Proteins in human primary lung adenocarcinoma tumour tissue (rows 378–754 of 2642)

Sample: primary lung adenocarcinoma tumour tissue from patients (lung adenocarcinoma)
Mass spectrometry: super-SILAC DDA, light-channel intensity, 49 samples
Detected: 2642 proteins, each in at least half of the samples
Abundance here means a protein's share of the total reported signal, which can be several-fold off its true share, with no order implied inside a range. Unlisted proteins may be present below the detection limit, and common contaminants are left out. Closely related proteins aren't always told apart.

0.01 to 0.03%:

| gene | accession | description |
| --- | --- | --- |
| AARS1 | P49588 | Alanine--tRNA ligase, cytoplasmic |
| ACAA2 | P42765 | 3-ketoacyl-CoA thiolase, mitochondrial |
| ACADVL | P49748 | Very long-chain specific acyl-CoA dehydrogenase, mitochondrial |
| ACAT1 | P24752 | Acetyl-CoA acetyltransferase, mitochondrial |
| ACLY | P53396 | ATP-citrate synthase |
| ACTA2/ACTG2 | P62736 | Actin, aortic smooth muscle |
| ACTR1A | P61163 | Alpha-centractin |
| AIFM1 | O95831 | Apoptosis-inducing factor 1, mitochondrial |
| AIMP1 | Q12904 | Aminoacyl tRNA synthase complex-interacting multifunctional protein 1 |
| AKR1A1 | P14550 | Aldo-keto reductase family 1 member A1 |
| AKR1C1 | Q04828 | Aldo-keto reductase family 1 member C1 |
| ALDH18A1 | P54886 | Delta-1-pyrroline-5-carboxylate synthase |
| ALDH2 | P05091 | Aldehyde dehydrogenase, mitochondrial |
| ALDOC | P09972 | Fructose-bisphosphate aldolase C |
| ALYREF | Q86V81 | THO complex subunit 4 |
| ANP32A | P39687 | Acidic leucine-rich nuclear phosphoprotein 32 family member A |
| ANXA11 | P50995 | Annexin A11 |
| ANXA3 | P12429 | Annexin A3 |
| ANXA7 | P20073 | Annexin A7 |
| AP2A1 | O95782 | AP-2 complex subunit alpha-1 |
| AP2M1 | Q96CW1 | AP-2 complex subunit mu |
| ARCN1 | P48444 | Coatomer subunit delta |
| ARHGAP1 | Q07960 | Rho GTPase-activating protein 1 |
| ARL6IP5 | O75915 | PRA1 family protein 3 |
| ARPC1B | O15143 | Actin-related protein 2/3 complex subunit 1B |
| ARPC5 | O15511 | Actin-related protein 2/3 complex subunit 5 |
| ASAH1 | Q13510 | Acid ceramidase |
| ASPH | Q12797 | Aspartyl/asparaginyl beta-hydroxylase |
| ASS1 | P00966 | Argininosuccinate synthase |
| ATIC | P31939 | Bifunctional purine biosynthesis protein ATIC |
| ATL3 | F5H6I7 | Atlastin GTPase 3 |
| ATP1B1 | P05026 | Sodium/potassium-transporting ATPase subunit beta-1 |
| ATP5F1C | P36542 | ATP synthase F(1) complex subunit gamma, mitochondrial |
| ATP5F1D | P30049 | ATP synthase F(1) complex subunit delta, mitochondrial |
| ATP5MF | P56134 | ATP synthase F(0) complex subunit f, mitochondrial |
| ATP5PB | P24539 | ATP synthase peripheral stalk subunit b, mitochondrial |
| ATP5PD | O75947 | ATP synthase peripheral stalk subunit d, mitochondrial |
| ATP6V1A | P38606 | V-type proton ATPase catalytic subunit A |
| ATP6V1B2 | P21281 | V-type proton ATPase subunit B, brain isoform |
| BANF1 | O75531 | Barrier-to-autointegration factor |
| BCAP31 | P51572 | B-cell receptor-associated protein 31 |
| BLVRA | P53004 | Biliverdin reductase A |
| C1QBP | Q07021 | Complement component 1 Q subcomponent-binding protein, mitochondrial |
| C4B | P0C0L5 | Complement C4-B |
| CACYBP | Q9HB71 | Calcyclin-binding protein |
| CALU | O43852 | Calumenin |
| CAMK2D | Q13557 | Calcium/calmodulin-dependent protein kinase type II subunit delta |
| CAPN1 | P07384 | Calpain-1 catalytic subunit |
| CAPZA2 | P47755 | F-actin-capping protein subunit alpha-2 |
| CAST | P20810 | Calpastatin |
| CAVIN1 | Q6NZI2 | Caveolae-associated protein 1 |
| CCT4 | P50991 | T-complex protein 1 subunit delta |
| CD44 | P16070 | CD44 antigen |
| CD55 | P08174 | Complement decay-accelerating factor |
| CD59 | P13987 | CD59 glycoprotein |
| CD81 | P60033 | CD81 antigen |
| CD9 | P21926 | CD9 antigen |
| CDC37 | Q16543 | Hsp90 co-chaperone Cdc37 |
| CDC42 | P60953 | Cell division control protein 42 homolog |
| CFB | P00751 | Complement factor B |
| CFH | P08603 | Complement factor H |
| CLIC4 | Q9Y696 | Chloride intracellular channel protein 4 |
| CNDP2 | Q96KP4 | Cytosolic non-specific dipeptidase |
| COL12A1 | Q99715 | Collagen alpha-1(XII) chain |
| COL14A1 | Q05707 | Collagen alpha-1(XIV) chain |
| COL3A1 | P02461 | Collagen alpha-1(III) chain |
| COL4A2 | P08572 | Collagen alpha-2(IV) chain |
| COMT | P21964 | Catechol O-methyltransferase |
| COPE | O14579 | Coatomer subunit epsilon |
| COPZ1 | P61923 | Coatomer subunit zeta-1 |
| CORO1B | Q9BR76 | Coronin-1B |
| CORO1C | Q9ULV4 | Coronin-1C |
| COTL1 | Q14019 | Coactosin-like protein |
| COX4I1 | P13073 | Cytochrome c oxidase subunit 4 isoform 1, mitochondrial |
| COX5A | P20674 | Cytochrome c oxidase subunit 5A, mitochondrial |
| COX6A1 | P12074 | Cytochrome c oxidase subunit 6A1, mitochondrial |
| CPNE3 | O75131 | Copine-3 |
| CRIP2 | P52943 | Cysteine-rich protein 2 |
| CRYZ | Q08257 | Quinone oxidoreductase |
| CSE1L | P55060 | Exportin-2 |
| CTNNB1 | P35222 | Catenin beta-1 |
| CTNND1 | O60716 | Catenin delta-1 |
| CTSB | P07858 | Cathepsin B |
| CTSG | P08311 | Cathepsin G |
| CTTN | Q14247 | Src substrate cortactin |
| CYC1 | P08574 | Cytochrome c1, heme protein, mitochondrial |
| DARS1 | P14868 | Aspartate--tRNA ligase, cytoplasmic |
| DBNL | Q9UJU6 | Drebrin-like protein |
| DCN | P07585 | Decorin |
| DDB1 | Q16531 | DNA damage-binding protein 1 |
| DDX1 | Q92499 | ATP-dependent RNA helicase DDX1 |
| DDX17 | Q92841 | Probable ATP-dependent RNA helicase DDX17 |
| DDX3X | O00571 | ATP-dependent RNA helicase DDX3X |
| DDX6 | P26196 | Probable ATP-dependent RNA helicase DDX6 |
| DECR1 | Q16698 | 2,4-dienoyl-CoA reductase [(3E)-enoyl-CoA-producing], mitochondrial |
| DHX15 | O43143 | ATP-dependent RNA helicase DHX15 |
| DLAT | P10515 | Dihydrolipoyllysine-residue acetyltransferase component of pyruvate dehydrogenase complex, mitochondrial |
| DLD | P09622 | Dihydrolipoyl dehydrogenase, mitochondrial |
| DLST | P36957 | Dihydrolipoyllysine-residue succinyltransferase component of 2-oxoglutarate dehydrogenase complex, mitochondrial |
| DSP | P15924 | Desmoplakin |
| DSTN | P60981 | Destrin |
| DYNC1I2 | Q13409 | Cytoplasmic dynein 1 intermediate chain 2 |
| DYNLL1 | P63167 | Dynein light chain 1, cytoplasmic |
| ECH1 | Q13011 | Delta(3,5)-Delta(2,4)-dienoyl-CoA isomerase, mitochondrial |
| ECHS1 | P30084 | Enoyl-CoA hydratase, mitochondrial |
| EEF1B2 | P24534 | Elongation factor 1-beta |
| EFTUD2 | Q15029 | 116 kDa U5 small nuclear ribonucleoprotein component |
| EHD1 | Q9H4M9 | EH domain-containing protein 1 |
| EHD2 | Q9NZN4 | EH domain-containing protein 2 |
| EIF2S1 | P05198 | Eukaryotic translation initiation factor 2 subunit 1 |
| EIF2S3/EIF2S3B | P41091 | Eukaryotic translation initiation factor 2 subunit 3 |
| EIF3A | Q14152 | Eukaryotic translation initiation factor 3 subunit A |
| EIF3B | P55884 | Eukaryotic translation initiation factor 3 subunit B |
| EIF3I | Q13347 | Eukaryotic translation initiation factor 3 subunit I |
| EIF4G1 | Q04637 | Eukaryotic translation initiation factor 4 gamma 1 |
| EIF6 | P56537 | Eukaryotic translation initiation factor 6 |
| ELAVL1 | Q15717 | ELAV-like protein 1 |
| ELN | P15502 | Elastin |
| EMILIN1 | Q9Y6C2 | EMILIN-1 |
| EPCAM | P16422 | Epithelial cell adhesion molecule |
| ERH | P84090 | Enhancer of rudimentary homolog |
| ERO1A | Q96HE7 | ERO1-like protein alpha |
| ERP44 | Q9BS26 | Endoplasmic reticulum resident protein 44 |
| ESYT1 | Q9BSJ8 | Extended synaptotagmin-1 |
| ETFA | P13804 | Electron transfer flavoprotein subunit alpha, mitochondrial |
| F13A1 | P00488 | Coagulation factor XIII A chain |
| FARSA | Q9Y285 | Phenylalanine--tRNA ligase alpha subunit |
| FBLN1 | P23142 | Fibulin-1 |
| FBLN2 | P98095 | Fibulin-2 |
| FH | P07954 | Fumarate hydratase, mitochondrial |
| FKBP3 | Q00688 | Peptidyl-prolyl cis-trans isomerase FKBP3 |
| FSCN1 | Q16658 | Fascin |
| FUBP1 | Q96AE4 | Far upstream element-binding protein 1 |
| FUS | P35637 | RNA-binding protein FUS |
| G3BP1 | Q13283 | Ras GTPase-activating protein-binding protein 1 |
| GARS1 | P41250 | Glycine--tRNA ligase |
| GART | P22102 | Trifunctional purine biosynthetic protein adenosine-3 |
| GCN1 | Q92616 | Stalled ribosome sensor GCN1 |
| GDI1 | P31150 | Rab GDP dissociation inhibitor alpha |
| GFPT1 | Q06210 | Glutamine--fructose-6-phosphate aminotransferase [isomerizing] 1 |
| GLS | O94925 | Glutaminase kidney isoform, mitochondrial |
| GNB2 | P62879 | Guanine nucleotide-binding protein G(I)/G(S)/G(T) subunit beta-2 |
| GPD2 | P43304 | Glycerol-3-phosphate dehydrogenase, mitochondrial |
| GPX1 | P07203 | Glutathione peroxidase 1 |
| GRN | P28799 | Progranulin |
| GSR | P00390 | Glutathione reductase, mitochondrial |
| GSTK1 | Q9Y2Q3 | Glutathione S-transferase kappa 1 |
| H1-3 | P16402 | Histone H1.3 |
| H2AC6/H2AC25/H2AC4 | Q93077 | Histone H2A type 1-C |
| H2AX/H2AC1 | P16104 | Histone H2AX |
| H2AZ2/H2AZ1 | Q71UI9 | Histone H2A.V |
| HADH | Q16836 | Hydroxyacyl-coenzyme A dehydrogenase, mitochondrial |
| HK1 | P19367 | Hexokinase-1 |
| HLA-B | P01889 | HLA class I histocompatibility antigen, B alpha chain |
| HLA-C | P10321 | HLA class I histocompatibility antigen, C alpha chain |
| HLA-DRB1 | P01911 | HLA class II histocompatibility antigen, DRB1 beta chain |
| HMGB2 | P26583 | High mobility group protein B2 |
| HMGB3 | O15347 | High mobility group protein B3 |
| HNRNPAB | Q99729 | Heterogeneous nuclear ribonucleoprotein A/B |
| HNRNPDL | O14979 | Heterogeneous nuclear ribonucleoprotein D-like |
| HNRNPF | P52597 | Heterogeneous nuclear ribonucleoprotein F |
| HNRNPH2 | P55795 | Heterogeneous nuclear ribonucleoprotein H2 |
| HNRNPH3 | P31942 | Heterogeneous nuclear ribonucleoprotein H3 |
| HNRNPR | O43390 | Heterogeneous nuclear ribonucleoprotein R |
| HNRNPUL2 | Q1KMD3 | Heterogeneous nuclear ribonucleoprotein U-like protein 2 |
| HP1BP3 | Q5SSJ5 | Heterochromatin protein 1-binding protein 3 |
| HPX | P02790 | Hemopexin |
| HSD17B10 | Q99714 | 3-hydroxyacyl-CoA dehydrogenase type-2 |
| HSP90AB2P | Q58FF8 | Putative heat shock protein HSP 90-beta 2 |
| HSPA4 | P34932 | Heat shock 70 kDa protein 4 |
| IARS1 | P41252 | Isoleucine--tRNA ligase, cytoplasmic |
| IARS2 | Q9NSE4 | Isoleucine--tRNA ligase, mitochondrial |
| IDH1 | O75874 | Isocitrate dehydrogenase [NADP] cytoplasmic |
| IGHG4 | P01861 | Immunoglobulin heavy constant gamma 4 |
| IGHV3-74 | A0A0B4J1X5 | Immunoglobulin heavy variable 3-74 |
| IGLL5/IGLC1 | B9A064 | Immunoglobulin lambda-like polypeptide 5 |
| ILK | Q13418 | Scaffold protein ILK |
| JUP | P14923 | Junction plakoglobin |
| KARS1 | Q15046 | Lysine--tRNA ligase |
| KHDRBS1 | Q07666 | KH domain-containing, RNA-binding, signal transduction-associated protein 1 |
| KHSRP | Q92945 | Far upstream element-binding protein 2 |
| KIF5B | P33176 | Kinesin-1 heavy chain |
| KTN1 | Q86UP2 | Kinectin |
| LAMC1 | P11047 | Laminin subunit gamma-1 |
| LAP3 | P28838 | Cytosol aminopeptidase |
| LARS1 | Q9P2J5 | Leucine--tRNA ligase, cytoplasmic |
| LASP1 | Q14847 | LIM and SH3 domain protein 1 |
| LGALS3BP | Q08380 | Galectin-3-binding protein |
| LMNB2 | Q03252 | Lamin-B2 |
| LONP1 | P36776 | Lon protease homolog, mitochondrial |
| LPP | Q93052 | Lipoma-preferred partner |
| LTF | P02788 | Lactotransferrin |
| MANF | P55145 | Mesencephalic astrocyte-derived neurotrophic factor |
| MAP4 | P27816 | Microtubule-associated protein 4 |
| MAPRE1 | Q15691 | Microtubule-associated protein RP/EB family member 1 |
| MDH1 | P40925 | Malate dehydrogenase, cytoplasmic |
| ME2 | P23368 | NAD-dependent malic enzyme, mitochondrial |
| MGST3 | O14880 | Glutathione S-transferase 3, mitochondrial |
| MOGS | Q13724 | Mannosyl-oligosaccharide glucosidase |
| MPO | P05164 | Myeloperoxidase |
| MTCH2 | Q9Y6C9 | Mitochondrial carrier homolog 2 |
| MTHFD1 | P11586 | C-1-tetrahydrofolate synthase, cytoplasmic |
| MYH14 | Q7Z406 | Myosin-14 |
| MYO1C | O00159 | Unconventional myosin-Ic |
| NANS | Q9NR45 | N-acetylneuraminate-9-phosphate synthase |
| NAP1L1 | P55209 | Nucleosome assembly protein 1-like 1 |
| NDUFS1 | P28331 | NADH-ubiquinone oxidoreductase 75 kDa subunit, mitochondrial |
| NIBAN2 | Q96TA1 | Protein Niban 2 |
| NIPSNAP1 | Q9BPW8 | Protein NipSnap homolog 1 |
| NIPSNAP2 | O75323 | Protein NipSnap homolog 2 |
| NNT | Q13423 | NAD(P) transhydrogenase, mitochondrial |
| NPC2 | P61916 | NPC intracellular cholesterol transporter 2 |
| NPEPPS | P55786 | Puromycin-sensitive aminopeptidase |
| NSF | P46459 | Vesicle-fusing ATPase |
| NUMA1 | Q14980 | Nuclear mitotic apparatus protein 1 |
| OGDH | Q02218 | 2-oxoglutarate dehydrogenase complex component E1 |
| PALLD | Q8WX93 | Palladin |
| PARK7 | Q99497 | Parkinson disease protein 7 |
| PCYOX1 | Q9UHG3 | Prenylcysteine oxidase 1 |
| PDCD6 | O75340 | Programmed cell death protein 6 |
| PDCD6IP | Q8WUM4 | Programmed cell death 6-interacting protein |
| PDHA1 | P08559 | Pyruvate dehydrogenase E1 component subunit alpha, somatic form, mitochondrial |
| PDLIM1 | O00151 | PDZ and LIM domain protein 1 |
| PDLIM5 | Q96HC4 | PDZ and LIM domain protein 5 |
| PFKL | P17858 | ATP-dependent 6-phosphofructokinase, liver type |
| PFKP | Q01813 | ATP-dependent 6-phosphofructokinase, platelet type |
| PGAM1 | P18669 | Phosphoglycerate mutase 1 |
| PLG | P00747 | Plasminogen |
| PLIN3 | O60664 | Perilipin-3 |
| PNP | P00491 | Purine nucleoside phosphorylase |
| PON2 | Q15165 | Serum paraoxonase/arylesterase 2 |
| POR | P16435 | NADPH--cytochrome P450 reductase |
| PRPF19 | Q9UMS4 | Pre-mRNA-processing factor 19 |
| PRPF8 | Q6P2Q9 | Pre-mRNA-processing-splicing factor 8 |
| PSAP | P07602 | Prosaposin |
| PSMA1 | P25786 | Proteasome subunit alpha type-1 |
| PSMA2 | P25787 | Proteasome subunit alpha type-2 |
| PSMA4 | P25789 | Proteasome subunit alpha type-4 |
| PSMA5 | P28066 | Proteasome subunit alpha type-5 |
| PSMA6 | P60900 | Proteasome subunit alpha type-6 |
| PSMA7 | O14818 | Proteasome subunit alpha type-7 |
| PSMB1 | P20618 | Proteasome subunit beta type-1 |
| PSMB2 | P49721 | Proteasome subunit beta type-2 |
| PSMB4 | P28070 | Proteasome subunit beta type-4 |
| PSMC2 | P35998 | 26S proteasome regulatory subunit 7 |
| PSMC3 | R4GNH3 | 26S proteasome regulatory subunit 6A |
| PSMC5 | P62195 | 26S proteasome regulatory subunit 8 |
| PSMC6 | P62333 | 26S proteasome regulatory subunit 10B |
| PSMD1 | Q99460 | 26S proteasome non-ATPase regulatory subunit 1 |
| PSMD11 | O00231 | 26S proteasome non-ATPase regulatory subunit 11 |
| PSMD2 | Q13200 | 26S proteasome non-ATPase regulatory subunit 2 |
| PSMD3 | O43242 | 26S proteasome non-ATPase regulatory subunit 3 |
| PSME1 | Q06323 | Proteasome activator complex subunit 1 |
| PUF60 | Q9UHX1 | Poly(U)-binding-splicing factor PUF60 |
| RAB11B/RAB11A | Q15907 | Ras-related protein Rab-11B |
| RAB14 | P61106 | Ras-related protein Rab-14 |
| RAB1A | P62820 | Ras-related protein Rab-1A |
| RAB2A | P61019 | Ras-related protein Rab-2A |
| RAB5C | P51148 | Ras-related protein Rab-5C |
| RALY | Q9UKM9 | RNA-binding protein Raly |
| RAN | P62826 | GTP-binding nuclear protein Ran |
| RAP1B/RAP1BL | P61224 | Ras-related protein Rap-1b |
| RARS1 | P54136 | Arginine--tRNA ligase, cytoplasmic |
| RBBP4 | Q09028 | Histone-binding protein RBBP4 |
| RBM3 | P98179 | RNA-binding protein 3 |
| RCC1 | P18754 | Regulator of chromosome condensation |
| RCN1 | Q15293 | Reticulocalbin-1 |
| RHOA | P61586 | Transforming protein RhoA |
| RNPEP | Q9H4A4 | Aminopeptidase B |
| RPL13A | P40429 | Large ribosomal subunit protein uL13 |
| RPL14 | P50914 | Large ribosomal subunit protein eL14 |
| RPL17 | P18621 | Large ribosomal subunit protein uL22 |
| RPL18A | Q02543 | Large ribosomal subunit protein eL20 |
| RPL19 | P84098 | Large ribosomal subunit protein eL19 |
| RPL21 | P46778 | Large ribosomal subunit protein eL21 |
| RPL23 | P62829 | Large ribosomal subunit protein uL14 |
| RPL24 | P83731 | Large ribosomal subunit protein eL24 |
| RPL26/RPL26L1 | P61254 | Large ribosomal subunit protein uL24 |
| RPL27 | P61353 | Large ribosomal subunit protein eL27 |
| RPL27A | P46776 | Large ribosomal subunit protein uL15 |
| RPL28 | P46779 | Large ribosomal subunit protein eL28 |
| RPL29 | P47914 | Large ribosomal subunit protein eL29 |
| RPL32 | P62910 | Large ribosomal subunit protein eL32 |
| RPL34 | P49207 | Large ribosomal subunit protein eL34 |
| RPL38 | P63173 | Large ribosomal subunit protein eL38 |
| RPL8 | P62917 | Large ribosomal subunit protein uL2 |
| RPL9 | P32969 | Large ribosomal subunit protein uL6 |
| RPLP1 | P05386 | Large ribosomal subunit protein P1 |
| RPS10 | P46783 | Small ribosomal subunit protein eS10 |
| RPS11 | P62280 | Small ribosomal subunit protein uS17 |
| RPS13 | P62277 | Small ribosomal subunit protein uS15 |
| RPS15 | P62841 | Small ribosomal subunit protein uS19 |
| RPS15A | P62244 | Small ribosomal subunit protein uS8 |
| RPS17 | P08708 | Small ribosomal subunit protein eS17 |
| RPS21 | P63220 | Small ribosomal subunit protein eS21 |
| RPS23 | P62266 | Small ribosomal subunit protein uS12 |
| RPS24 | P62847 | Small ribosomal subunit protein eS24 |
| RPS25 | P62851 | Small ribosomal subunit protein eS25 |
| RPS27 | P42677 | Small ribosomal subunit protein eS27 |
| RPS28 | P62857 | Small ribosomal subunit protein eS28 |
| RPS5 | P46782 | Small ribosomal subunit protein uS7 |
| RSU1 | Q15404 | Ras suppressor protein 1 |
| RTCB | Q9Y3I0 | RNA-splicing ligase RtcB homolog |
| RUVBL1 | Q9Y265 | RuvB-like 1 |
| RUVBL2 | Q9Y230 | RuvB-like 2 |
| S100A9 | P06702 | Protein S100-A9 |
| S100P | P25815 | Protein S100-P |
| SAMHD1 | Q9Y3Z3 | Deoxynucleoside triphosphate triphosphohydrolase SAMHD1 |
| SCARB2 | Q14108 | Lysosome membrane protein 2 |
| SEC13 | P55735 | Protein SEC13 homolog |
| SEC23A | Q15436 | Protein transport protein Sec23A |
| SEC23B | Q15437 | Protein transport protein Sec23B |
| SEC24C | P53992 | Protein transport protein Sec24C |
| SEC31A | O94979 | Protein transport protein Sec31A |
| SEC61B | P60468 | Protein transport protein Sec61 subunit beta |
| SEPTIN11 | Q9NVA2 | Septin-11 |
| SERBP1 | Q8NC51 | SERPINE1 mRNA-binding protein 1 |
| SF3B1 | O75533 | Splicing factor 3B subunit 1 |
| SF3B2 | Q13435 | Splicing factor 3B subunit 2 |
| SF3B3 | Q15393 | Splicing factor 3B subunit 3 |
| SFXN1 | Q9H9B4 | Sideroflexin-1 |
| SH3BGRL3 | Q9H299 | SH3 domain-binding glutamic acid-rich-like protein 3 |
| SHMT2 | P34897 | Serine hydroxymethyltransferase, mitochondrial |
| SLPI | P03973 | Antileukoproteinase |
| SNRNP200 | O75643 | U5 small nuclear ribonucleoprotein 200 kDa helicase |
| SNRPB/SNRPN | P14678 | Small nuclear ribonucleoprotein-associated proteins B and B' |
| SNRPD3 | P62318 | Small nuclear ribonucleoprotein Sm D3 |
| SNRPF | P62306 | Small nuclear ribonucleoprotein F |
| SNU13 | P55769 | NHP2-like protein 1 |
| SRI | P30626 | Sorcin |
| SRP9 | P49458 | Signal recognition particle 9 kDa protein |
| SRSF2 | Q01130 | Serine/arginine-rich splicing factor 2 |
| SRSF7 | Q16629 | Serine/arginine-rich splicing factor 7 |
| SSB | P05455 | Lupus La protein |
| SSBP1 | Q04837 | Single-stranded DNA-binding protein, mitochondrial |
| SSR4 | P51571 | Translocon-associated protein subunit delta |
| STAT3 | P40763 | Signal transducer and activator of transcription 3 |
| STOM | P27105 | Stomatin |
| STOML2 | Q9UJZ1 | Stomatin-like protein 2, mitochondrial |
| SUB1 | P53999 | Activated RNA polymerase II transcriptional coactivator p15 |
| SURF4 | O15260 | Surfeit locus protein 4 |
| TAP1 | Q03518 | Antigen peptide transporter 1 |
| TARDBP | Q13148 | TAR DNA-binding protein 43 |
| TFG | Q92734 | Protein TFG |
| THBS1 | P07996 | Thrombospondin-1 |
| TIMP3 | P35625 | Metalloproteinase inhibitor 3 |
| TMED9 | Q9BVK6 | Transmembrane emp24 domain-containing protein 9 |
| TMEM109 | Q9BVC6 | Voltage-gated monoatomic cation channel TMEM109 |
| TMEM43 | Q9BTV4 | Transmembrane protein 43 |
| TMPO | P42166 | Lamina-associated polypeptide 2, isoform alpha |
| TNPO1 | Q92973 | Transportin-1 |
| TPI1 | P60174 | Triosephosphate isomerase |
| TPM2 | P07951 | Tropomyosin beta chain |
| TPP1 | O14773 | Tripeptidyl-peptidase 1 |
| TPSB2/TPSAB1 | P20231 | Tryptase beta-2 |
| TPT1 | P13693 | Translationally-controlled tumor protein |
| TRAP1 | Q12931 | Heat shock protein 75 kDa, mitochondrial |
| TSPO | P30536 | Translocator protein |
| TUBA4A | P68366 | Tubulin alpha-4A chain |
| TUBB6 | Q9BUF5 | Tubulin beta-6 chain |
| TXNRD1 | Q16881 | Thioredoxin reductase 1, cytoplasmic |
| TYMP | P19971 | Thymidine phosphorylase |
| U2AF2 | P26368 | Splicing factor U2AF 65 kDa subunit |
| UBE2L3 | P68036 | Ubiquitin-conjugating enzyme E2 L3 |
| UBE2N | P61088 | Ubiquitin-conjugating enzyme E2 N |
| UGP2 | Q16851 | UTP--glucose-1-phosphate uridylyltransferase |
| UQCRH | P07919 | Cytochrome b-c1 complex subunit 6, mitochondrial |
| USO1 | O60763 | General vesicular transport factor p115 |
| USP5 | P45974 | Ubiquitin carboxyl-terminal hydrolase 5 |
| VAPA | Q9P0L0 | Vesicle-associated membrane protein-associated protein A |
| VASP | P50552 | Vasodilator-stimulated phosphoprotein |
| VAT1 | Q99536 | Synaptic vesicle membrane protein VAT-1 homolog |
| VCAN | P13611 | Versican core protein |
| VPS35 | Q96QK1 | Vacuolar protein sorting-associated protein 35 |
| XPO1 | O14980 | Exportin-1 |
| YARS1 | P54577 | Tyrosine--tRNA ligase, cytoplasmic |
| YBX1 | P67809 | Y-box-binding protein 1 |